**Cavia porcellus VPS39 CNH domain-containing protein**

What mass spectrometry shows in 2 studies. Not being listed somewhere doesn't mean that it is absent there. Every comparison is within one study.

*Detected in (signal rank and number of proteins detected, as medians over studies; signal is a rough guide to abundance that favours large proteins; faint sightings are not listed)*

  retina | #3400 of 6600 (1 study)
  sclera | #3300 of 6100 (1 study)
  choroid | #3600 of 6700 (1 study)

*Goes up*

  aortic constriction plus isoproterenol heart failure vs sham control — left ventricle free wall of guinea pig hearts — 1.4-fold (n=4)